PA0704, Probable amidase, Pseudomonas aeruginosa

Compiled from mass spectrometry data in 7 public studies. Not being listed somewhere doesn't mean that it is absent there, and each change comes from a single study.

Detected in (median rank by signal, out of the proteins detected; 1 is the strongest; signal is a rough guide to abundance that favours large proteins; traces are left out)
- cultured cells: no. 1400 of 3300 (7 studies, 1000 to 2100)
- cultured cells (Pseudomonas aeruginosa with Pseudomonas phage phiKZ): no. 2200 of 3300 (1 study)

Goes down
- oxaborole-resistant mutant 10 vs wild type — Pseudomonas aeruginosa cultured in LB medium to early stationary phase — 2.5x (n=4)
- oxaborole-resistant mutant 11 vs wild type — Pseudomonas aeruginosa cultured in LB medium to early stationary phase — 2.2x (n=4)

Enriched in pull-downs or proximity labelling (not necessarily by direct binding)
- 100 µM D3 probe enrichment vs DMSO — streptavidin enrichments of D3 probe-labelled proteins from Pseudomonas aeruginosa PAO1 cells — 2.3x (n=4)
- 10 µM D3 probe enrichment vs DMSO — streptavidin enrichments of D3 probe-labelled proteins from Pseudomonas aeruginosa PAO1 cells — 2.3x (n=4)